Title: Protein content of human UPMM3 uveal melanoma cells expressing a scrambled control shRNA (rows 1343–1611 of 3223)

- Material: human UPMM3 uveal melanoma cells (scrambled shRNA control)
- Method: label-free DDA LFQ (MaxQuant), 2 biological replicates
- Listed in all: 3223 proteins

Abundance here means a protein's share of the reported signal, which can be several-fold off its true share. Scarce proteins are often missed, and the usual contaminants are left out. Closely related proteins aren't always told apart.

PDZ and LIM domain protein 1 (PDLIM1): 65 ppm; Aflatoxin B1 aldehyde reductase member 2 (AKR7A2): 65 ppm; HEAT repeat-containing protein 1 (HEATR1): 65 ppm; Rho-related GTP-binding protein RhoC (RHOC): 64 ppm; Tight junction protein 2 (TJP2): 64 ppm; Cytochrome c oxidase subunit 5B, mitochondrial (COX5B): 64 ppm; U2 snRNP-associated SURP motif-containing protein (U2SURP): 64 ppm; Cytochrome b-c1 complex subunit Rieske, mitochondrial (UQCRFS1/UQCRFS1P1): 64 ppm; Cytosolic phospholipase A2 (PLA2G4A): 64 ppm; Nuclear cap-binding protein subunit 1 (NCBP1): 64 ppm; Ribosyldihydronicotinamide dehydrogenase [quinone] (NQO2): 64 ppm; Dolichyl-diphosphooligosaccharide--protein glycosyltransferase subunit MAGT1 (MAGT1): 64 ppm; Calpain small subunit 1 (CAPNS1): 64 ppm; Enoyl-CoA delta isomerase 2 (ECI2): 64 ppm; FERM, ARHGEF and pleckstrin domain-containing protein 1 (FARP1): 63 ppm; Syntenin-1 (SDCBP): 63 ppm; NADH dehydrogenase [ubiquinone] iron-sulfur protein 3, mitochondrial (NDUFS3): 63 ppm; Inosine triphosphate pyrophosphatase (ITPA): 63 ppm; Protein canopy homolog 2 (CNPY2): 63 ppm; 26S proteasome non-ATPase regulatory subunit 14 (PSMD14): 63 ppm; Short/branched chain specific acyl-CoA dehydrogenase, mitochondrial (ACADSB): 63 ppm; AP-3 complex subunit mu-1 (AP3M1): 63 ppm; Heterogeneous nuclear ribonucleoprotein H2 (HNRNPH2): 63 ppm; Sterol O-acyltransferase 1 (SOAT1): 62 ppm; Mitochondrial fission factor (MFF): 62 ppm; Surfeit locus protein 4 (SURF4): 62 ppm; Protein sel-1 homolog 1 (SEL1L): 62 ppm; Eukaryotic translation initiation factor 4 gamma 2 (EIF4G2): 62 ppm; Zinc finger CCCH domain-containing protein 15 (ZC3H15): 62 ppm; Zinc transporter SLC39A7 (SLC39A7): 62 ppm.
Melanotransferrin (MELTF): 62 ppm; WD repeat-containing protein 11 (WDR11): 61 ppm; Splicing factor 3A subunit 2 (SF3A2): 61 ppm; Uridine 5'-monophosphate synthase (UMPS): 61 ppm; Methionine adenosyltransferase 2 subunit beta (MAT2B): 61 ppm; Cyclin-dependent kinase 1 (CDK1): 61 ppm; Prostaglandin E synthase 2 (PTGES2): 61 ppm; Ataxin-10 (ATXN10): 61 ppm; Eukaryotic translation initiation factor 4E (EIF4E): 61 ppm; RNA-binding protein 12 (RBM12): 61 ppm; Acylglycerol kinase, mitochondrial (AGK): 61 ppm; Large ribosomal subunit protein uL23 (RPL23A): 61 ppm; Annexin A1 (ANXA1): 61 ppm; Protein disulfide-isomerase TMX3 (TMX3): 60 ppm; Small ribosomal subunit protein eS28 (RPS28): 60 ppm; Diablo IAP-binding mitochondrial protein (DIABLO): 60 ppm; NEDD8-activating enzyme E1 regulatory subunit (NAE1): 60 ppm; GrpE protein homolog 1, mitochondrial (GRPEL1): 60 ppm; Fumarylacetoacetase (FAH): 60 ppm; Ubiquitin carboxyl-terminal hydrolase isozyme L5 (UCHL5): 60 ppm; Protoporphyrinogen oxidase (PPOX): 60 ppm; Nesprin-2 (SYNE2): 60 ppm; Latexin (LXN): 60 ppm; Oxysterol-binding protein 1 (OSBP): 60 ppm; TBC1 domain family member 15 (TBC1D15): 60 ppm; Nondiscriminating glutamyl-tRNA synthetase EARS2, mitochondrial (EARS2): 60 ppm; Patatin-like phospholipase domain-containing protein 6 (PNPLA6): 60 ppm; Plexin-B2 (PLXNB2): 60 ppm; Pre-B-cell leukemia transcription factor-interacting protein 1 (PBXIP1): 60 ppm; Nuclear pore complex protein Nup133 (NUP133): 60 ppm.
Cystathionine beta-synthase (CBS): 60 ppm; Insulin-like growth factor 2 mRNA-binding protein 1 (IGF2BP1): 59 ppm; Profilin (PFN2): 59 ppm; Translational activator of cytochrome c oxidase 1 (TACO1): 59 ppm; Symplekin (SYMPK): 59 ppm; C-terminal-binding protein 1 (CTBP1): 59 ppm; ATP synthase F(1) complex subunit delta, mitochondrial (ATP5F1D): 59 ppm; Ubiquitin-conjugating enzyme E2 variant 1 (UBE2V1): 59 ppm; Protein mono-ADP-ribosyltransferase PARP4 (PARP4): 59 ppm; Tyrosine-protein phosphatase non-receptor type substrate 1 (SIRPA/SIRPB1): 59 ppm; SRA stem-loop-interacting RNA-binding protein, mitochondrial (SLIRP): 59 ppm; Tubulin-folding cofactor B (TBCB): 59 ppm; RNA-binding protein EWS (EWSR1): 59 ppm; UDP-N-acetylglucosamine--peptide N-acetylglucosaminyltransferase 110 kDa subunit (OGT): 59 ppm; Protein phosphatase PTC7 homolog (PPTC7): 59 ppm; Translocation protein SEC63 homolog (SEC63): 59 ppm; [F-actin]-monooxygenase MICAL1 (MICAL1): 59 ppm; Fermitin family homolog 2 (FERMT2): 59 ppm; DNA ligase 1 (LIG1): 59 ppm; Signal transducer and activator of transcription 6 (STAT6): 59 ppm; Small ribosomal subunit protein eS24 (RPS24): 58 ppm; Serine/threonine-protein phosphatase 6 regulatory subunit 1 (PPP6R1): 58 ppm; Na(+)/H(+) exchange regulatory cofactor NHE-RF1 (NHERF1): 58 ppm; Mitochondrial glutamate carrier 1 (SLC25A22): 58 ppm; Protein transport protein Sec24A (SEC24A): 58 ppm; Amidophosphoribosyltransferase (PPAT): 58 ppm; 26S proteasome non-ATPase regulatory subunit 9 (PSMD9): 58 ppm; Arf-GAP domain and FG repeat-containing protein 1 (AGFG1): 58 ppm; Complement component 1 Q subcomponent-binding protein, mitochondrial (C1QBP): 58 ppm; PC4 and SFRS1-interacting protein (PSIP1): 58 ppm.
Palmitoyl-protein thioesterase ABHD10, mitochondrial (ABHD10): 58 ppm; Junction plakoglobin (JUP): 58 ppm; Nardilysin (NRDC): 58 ppm; Large ribosomal subunit protein eL27 (RPL27): 58 ppm; Acyl-CoA dehydrogenase family member 10 (ACAD10): 57 ppm; Bleomycin hydrolase (BLMH): 57 ppm; Ribosome biogenesis protein BOP1 (BOP1): 57 ppm; Serine protease HTRA2, mitochondrial (HTRA2): 57 ppm; PAT complex subunit CCDC47 (CCDC47): 57 ppm; Adenine phosphoribosyltransferase (APRT): 57 ppm; WD40 repeat-containing protein SMU1 (SMU1): 57 ppm; ADP-ribosylation factor-like protein 8B (ARL8B): 57 ppm; N-acylglucosamine 2-epimerase (RENBP): 57 ppm; Coatomer subunit zeta-1 (COPZ1): 57 ppm; Large ribosomal subunit protein eL34 (RPL34): 56 ppm; Protein FAM83H (FAM83H): 56 ppm; Ral GTPase-activating protein subunit beta (RALGAPB): 56 ppm; Peptidyl-prolyl cis-trans isomerase D (PPID): 56 ppm; Rap1 GTPase-activating protein 1 (RAP1GAP): 56 ppm; U4/U6 small nuclear ribonucleoprotein Prp4 (PRPF4): 56 ppm; ATP-binding cassette sub-family F member 3 (ABCF3): 56 ppm; Protein TFG (TFG): 56 ppm; CCHC-type zinc finger nucleic acid binding protein (CNBP): 56 ppm; E3 ubiquitin-protein ligase TRIM33 (TRIM33): 56 ppm; Geranylgeranyl transferase type-2 subunit alpha (RABGGTA): 56 ppm; Ubiquitin-conjugating enzyme E2 variant 2 (UBE2V2): 55 ppm; Guanine nucleotide-binding protein-like 3 (GNL3): 55 ppm; Interferon-induced, double-stranded RNA-activated protein kinase (EIF2AK2): 55 ppm; E3 ubiquitin-protein ligase CHIP (STUB1): 55 ppm; SH3 domain-binding glutamic acid-rich-like protein 3 (SH3BGRL3): 55 ppm.
CMP-N-acetylneuraminate-beta-galactosamide-alpha-2,3-sialyltransferase 1 (ST3GAL1): 55 ppm; Mannose-1-phosphate guanylyltransferase regulatory subunit alpha (GMPPA): 55 ppm; Thioredoxin-related transmembrane protein 1 (TMX1): 55 ppm; Mitogen-activated protein kinase 14 (MAPK14): 55 ppm; Small glutamine-rich tetratricopeptide repeat-containing protein alpha (SGTA): 55 ppm; P2X purinoceptor 4 (P2RX4): 54 ppm; 2',5'-phosphodiesterase 12 (PDE12): 54 ppm; Glyceraldehyde-3-phosphate dehydrogenase, testis-specific (GAPDHS): 54 ppm; OCIA domain-containing protein 1 (OCIAD1): 54 ppm; DNA fragmentation factor subunit alpha (DFFA): 54 ppm; Lysosomal Pro-X carboxypeptidase (PRCP): 54 ppm; Vacuolar protein sorting-associated protein 11 homolog (VPS11): 54 ppm; Small ribosomal subunit protein mS27 (MRPS27): 54 ppm; Heterogeneous nuclear ribonucleoprotein L-like (HNRNPLL): 54 ppm; Phosphoserine phosphatase (PSPH): 54 ppm; CMP-N-acetylneuraminate-beta-galactosamide-alpha-2,3-sialyltransferase 4 (ST3GAL4): 54 ppm; COP9 signalosome complex subunit 4 (COPS4): 53 ppm; Serine-protein kinase ATM (ATM): 53 ppm; Transducin beta-like protein 3 (TBL3): 53 ppm; Stromal interaction molecule 1 (STIM1): 53 ppm; Lipoamide acyltransferase component of branched-chain alpha-keto acid dehydrogenase complex, mitochondrial (DBT): 53 ppm; Glia maturation factor beta (GMFB): 53 ppm; Syntaxin-binding protein 6 (STXBP6): 53 ppm; Serine hydrolase BPHL (BPHL): 53 ppm; UDP-glucose 6-dehydrogenase (UGDH): 53 ppm; NEDD8-activating enzyme E1 catalytic subunit (UBA3): 53 ppm; ATP-binding cassette sub-family B member 10, mitochondrial (ABCB10): 53 ppm; DNA-directed RNA polymerase II subunit RPB1 (POLR2A): 53 ppm; DNA-directed RNA polymerases I and III subunit RPAC1 (POLR1C): 52 ppm; U5 small nuclear ribonucleoprotein 40 kDa protein (SNRNP40): 52 ppm.
Translocon-associated protein subunit alpha (SSR1): 52 ppm; Nuclear pore complex protein Nup153 (NUP153): 52 ppm; Cofilin-2 (CFL2): 52 ppm; WASH complex subunit 4 (WASHC4): 52 ppm; Exocyst complex component 8 (EXOC8): 52 ppm; AP-1 complex subunit mu-1 (AP1M1): 52 ppm; FYVE and coiled-coil domain-containing protein 1 (FYCO1): 52 ppm; Ras-related protein Rab-5B (RAB5B): 52 ppm; Nuclear pore complex protein Nup98-Nup96 (NUP98): 52 ppm; Importin subunit alpha-7 (KPNA6): 52 ppm; WD repeat-containing protein 5 (WDR5): 52 ppm; Cation-dependent mannose-6-phosphate receptor (M6PR): 52 ppm; Small nuclear ribonucleoprotein Sm D1 (SNRPD1): 52 ppm; COP9 signalosome complex subunit 2 (COPS2): 52 ppm; Enoyl-[acyl-carrier-protein] reductase, mitochondrial (MECR): 52 ppm; Prostaglandin reductase 1 (PTGR1): 51 ppm; Phosphatidylinositol transfer protein beta isoform (PITPNB): 51 ppm; HCLS1-binding protein 3 (HS1BP3): 51 ppm; Palmitoyl-protein thioesterase 1 (PPT1): 51 ppm; Large ribosomal subunit protein mL37 (MRPL37): 51 ppm; Sorting nexin-27 (SNX27): 51 ppm; Pescadillo homolog (PES1): 51 ppm; Phosphatidylinositol 4,5-bisphosphate 3-kinase catalytic subunit beta isoform (PIK3CB): 51 ppm; Small ribosomal subunit protein eS21 (RPS21): 51 ppm; Rho GTPase-activating protein 5 (ARHGAP5): 51 ppm; Disintegrin and metalloproteinase domain-containing protein 23 (ADAM23): 51 ppm; E3 ubiquitin-protein ligase UBR5 (UBR5): 51 ppm; Serine/threonine-protein phosphatase PP1-beta catalytic subunit (PPP1CB): 51 ppm; ATP-dependent Clp protease proteolytic subunit, mitochondrial (CLPP): 50 ppm; DNA mismatch repair protein Msh6 (MSH6): 50 ppm.
Dystroglycan 1 (DAG1): 50 ppm; Protein RER1 (RER1): 50 ppm; NEDD8-conjugating enzyme Ubc12 (UBE2M): 50 ppm; Pentatricopeptide repeat-containing protein 1, mitochondrial (PTCD1): 50 ppm; Adenylosuccinate synthetase isozyme 2 (ADSS2): 50 ppm; Small ribosomal subunit protein eS26 (RPS26/RPS26P11): 50 ppm; Protein disulfide-isomerase A5 (PDIA5): 50 ppm; Nuclear ubiquitous casein and cyclin-dependent kinase substrate 1 (NUCKS1): 50 ppm; Reticulocalbin-2 (RCN2): 50 ppm; Endoplasmic reticulum junction formation protein lunapark (LNPK): 50 ppm; Arylsulfatase A (ARSA): 50 ppm; Glutaredoxin-3 (GLRX3): 49 ppm; ADP-ribosylation factor-binding protein GGA2 (GGA2): 49 ppm; Nuclear pore complex protein Nup160 (NUP160): 49 ppm; Tubulin beta-3 chain (TUBB3): 49 ppm; CAAX prenyl protease 1 homolog (ZMPSTE24): 49 ppm; Transcriptional coactivator YAP1 (YAP1): 49 ppm; Replication protein A 70 kDa DNA-binding subunit (RPA1): 49 ppm; Transmembrane protein 214 (TMEM214): 49 ppm; Very-long-chain enoyl-CoA reductase (TECR): 49 ppm; Cullin-4B (CUL4B): 49 ppm; Translation initiation factor eIF2B subunit epsilon (EIF2B5): 49 ppm; Small nuclear ribonucleoprotein-associated protein N (SNRPN/SNRPB): 49 ppm; Nucleolysin TIAR (TIAL1): 49 ppm; DNA polymerase delta catalytic subunit (POLD1): 48 ppm; Regulation of nuclear pre-mRNA domain-containing protein 1B (RPRD1B): 48 ppm; Cyclin-G-associated kinase (GAK): 48 ppm; Laminin subunit beta-2 (LAMB2): 48 ppm; Exocyst complex component 2 (EXOC2): 48 ppm; Peptidyl-tRNA hydrolase 2, mitochondrial (PTRH2): 48 ppm.
Melanoma-associated antigen D2 (MAGED2): 48 ppm; Acyl-coenzyme A diphosphatase NUDT19 (NUDT19): 48 ppm; Probable E3 ubiquitin-protein ligase HERC4 (HERC4): 47 ppm; SUN domain-containing protein 2 (SUN2): 47 ppm; Golgi-resident adenosine 3',5'-bisphosphate 3'-phosphatase (BPNT2): 47 ppm; Phosphoprotein associated with glycosphingolipid-enriched microdomains 1 (PAG1): 47 ppm; Exosome complex exonuclease RRP44 (DIS3): 47 ppm; Vacuolar protein sorting-associated protein 16 homolog (VPS16): 47 ppm; Small subunit processome component 20 homolog (UTP20): 47 ppm; Mitochondrial carrier homolog 1 (MTCH1): 47 ppm; Isocitrate dehydrogenase [NAD] subunit beta, mitochondrial (IDH3B): 47 ppm; TATA-binding protein-associated factor 172 (BTAF1): 47 ppm; Rho GTPase-activating protein 35 (ARHGAP35): 47 ppm; Vitamin K-dependent gamma-carboxylase (GGCX): 47 ppm; Ribosome-releasing factor 2, mitochondrial (GFM2): 47 ppm; Sterol carrier protein 2 (SCP2): 46 ppm; Translation initiation factor eIF2B subunit delta (EIF2B4): 46 ppm; SLIT-ROBO Rho GTPase-activating protein 2 (SRGAP2): 46 ppm; Eukaryotic translation initiation factor 6 (EIF6): 46 ppm; Large ribosomal subunit protein eL31 (RPL31): 46 ppm; Signal transducer and activator of transcription 5A (STAT5A): 46 ppm; Tubulin-specific chaperone E (TBCE): 46 ppm; Lipase maturation factor 2 (LMF2): 46 ppm; DISP complex protein LRCH3 (LRCH3): 46 ppm; SRSF protein kinase 2 (SRPK2): 46 ppm; 2-oxoadipate dehydrogenase complex component E1 (DHTKD1): 46 ppm; sn-1-specific diacylglycerol lipase ABHD11 (ABHD11): 46 ppm; Metaxin-1 (MTX1): 45 ppm; Mannose-6-phosphate isomerase (MPI): 45 ppm; DnaJ homolog subfamily C member 7 (DNAJC7): 45 ppm.
Ribosomal protein uL30-like (RPL7L1): 45 ppm; Enolase-phosphatase E1 (ENOPH1): 45 ppm; Eukaryotic translation elongation factor 1 epsilon-1 (EEF1E1): 45 ppm; Replication protein A 32 kDa subunit (RPA2): 45 ppm; Histidine--tRNA ligase, mitochondrial (HARS2): 45 ppm; Nucleobindin-2 (NUCB2): 45 ppm; Lysosomal protective protein (CTSA): 45 ppm; Mitochondrial chaperone BCS1 (BCS1L): 45 ppm; Inositol-trisphosphate 3-kinase B (ITPKB): 45 ppm; Signal recognition particle 14 kDa protein (SRP14): 45 ppm; Estradiol 17-beta-dehydrogenase 11 (HSD17B11): 45 ppm; Carbonic anhydrase 14 (CA14): 45 ppm; Gamma-glutamylcyclotransferase (GGCT): 45 ppm; NADH dehydrogenase [ubiquinone] 1 alpha subcomplex subunit 5 (NDUFA5): 45 ppm; SNW domain-containing protein 1 (SNW1): 44 ppm; Pre-mRNA 3'-end-processing factor FIP1 (FIP1L1): 44 ppm; ADP-ribosylation factor 4 (ARF4): 44 ppm; WD repeat-containing protein 36 (WDR36): 44 ppm; Ubiquitin-conjugating enzyme E2 D3 (UBE2D3): 44 ppm; Unconventional myosin-Ib (MYO1B): 44 ppm; 3'(2'),5'-bisphosphate nucleotidase 1 (BPNT1): 44 ppm; Platelet-activating factor acetylhydrolase IB subunit alpha1 (PAFAH1B3): 44 ppm; eIF-2-alpha kinase GCN2 (EIF2AK4): 44 ppm; Nucleolar protein 6 (NOL6): 43 ppm; RAB11-binding protein RELCH (RELCH): 43 ppm; U4/U6.U5 tri-snRNP-associated protein 1 (SART1): 43 ppm; Kinesin light chain 2 (KLC2): 43 ppm; E3 UFM1-protein ligase 1 (UFL1): 43 ppm; Melanoma antigen recognized by T-cells 1 (MLANA): 43 ppm.